Title: WBb98N11.9 protein (WBb98N11.9), Glycine max [C6T049]

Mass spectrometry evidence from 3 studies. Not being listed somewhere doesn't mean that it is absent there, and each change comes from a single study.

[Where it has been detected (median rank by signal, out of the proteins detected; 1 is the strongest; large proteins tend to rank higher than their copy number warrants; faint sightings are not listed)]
* radicle  no. 440 of 3100 (1 study)
* root  no. 670 of 5500 (1 study)
* leaf (Glycine max with Tetranychus urticae)  no. 310 of 840 (1 study)

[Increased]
* Tetranychus urticae infestation (21 days) vs not infested [leaves of soybean plants (Glycine max)]: 2.5-fold (n=3)